Title: Long-chain-fatty-acid--CoA ligase 2 (FAA2) in Saccharomyces cerevisiae [P39518]

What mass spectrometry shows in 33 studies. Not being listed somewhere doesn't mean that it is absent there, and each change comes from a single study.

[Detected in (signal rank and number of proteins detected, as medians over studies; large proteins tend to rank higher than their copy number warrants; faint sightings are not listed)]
- colonies: #740 of 2500 (1 study)
- meiotic cells: #920 of 2600 (1 study)
- cultured cells: #1600 of 3800 (21 studies, middle half 1000 to 2300)

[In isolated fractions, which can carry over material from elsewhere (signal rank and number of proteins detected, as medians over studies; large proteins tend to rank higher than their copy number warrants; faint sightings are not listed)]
- cultured cells, mitochondria: #640 of 2500 (2 studies, 230 to 1000)

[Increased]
- 42 °C for 30 min vs 25 °C — Saccharomyces cerevisiae cultures (total lysate) — 3.8× (n=3)
- 10 h vs 0 h in sporulation medium — diploid SK1 budding yeast cells — 1.6× (n=3)
- 2 h glycerol at 37°C vs glucose, wild type — Saccharomyces cerevisiae BY4741 cells — 2.9× (n=4)
- ethanol vs glucose as carbon source, wild type — Saccharomyces cerevisiae cells — quantified only in WT ethanol (n=4)
- oleate vs glucose as carbon source — whole cells of Saccharomyces cerevisiae strain BY4741 — 66× (n=4)
- glucose starvation in SC medium for 20 h vs exponential growth in glucose medium — haploid Saccharomyces cerevisiae cells grown in SCD medium — 5.8× (n=4)
- prior heat shock vs no heat shock, 20 h glucose starvation — haploid Saccharomyces cerevisiae cells grown in SCD medium — 1.7× (n=4)

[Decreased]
- nitrogen limitation (C/N 30) vs carbon limitation — Saccharomyces cerevisiae chemostat cultures at dilution rate 0.2 per hour — 5.1× (n=2)
- nitrogen limitation (C/N 50) vs carbon limitation — Saccharomyces cerevisiae chemostat cultures at dilution rate 0.2 per hour — 7.7× (n=2)
- nitrogen limitation (C/N 115) vs carbon limitation — Saccharomyces cerevisiae chemostat cultures at dilution rate 0.2 per hour — 8.4× (n=2)
- 2 h recovery vs YPE growth, wild type — Saccharomyces cerevisiae cells — 1.6× (n=3)
- pho81 deletion vs wild type, both under phosphate starvation — Saccharomyces cerevisiae W303-derived yeast cells — 1.9× (n=3)
- atg13 deletion vs wild type, both under nitrogen starvation — Saccharomyces cerevisiae W303-derived yeast cells — 1.7× (n=3)
- desiccated and rehydrated soluble fraction vs total lysate — clarified lysate of Saccharomyces cerevisiae BY4742 cells from log-phase culture — quantified only in total lysate (n=3)
- antimycin A vs no antimycin A, 20 h glucose starvation — haploid Saccharomyces cerevisiae cells grown in SCD medium — 4.8× (n=4)
- 37 °C vs 23 °C in wild type — mitochondria isolated from Saccharomyces cerevisiae YPH499 cells — 2.2× (n=4)

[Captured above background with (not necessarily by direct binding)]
- Xrn1-TAP eluate vs total cell extract, post-diauxic shift — Xrn1-TAP affinity purifications from Saccharomyces cerevisiae (BY4741 background) vs total cell extracts of Saccharomyces cerevisiae Xrn1-TAP strain (BY4741 background) — quantified only in Xrn1-TAP eluate (n=3)
- Pex18-TPA pull-down vs untagged control pull-down — IgG-Sepharose affinity purifications from oleate-grown Saccharomyces cerevisiae cells — 14× (n=3)
- intermembrane space APEX vs no APEX, wild type — streptavidin pull-downs of biotinylated proteins from isolated mitochondria of Saccharomyces cerevisiae — 5.3× (n=4)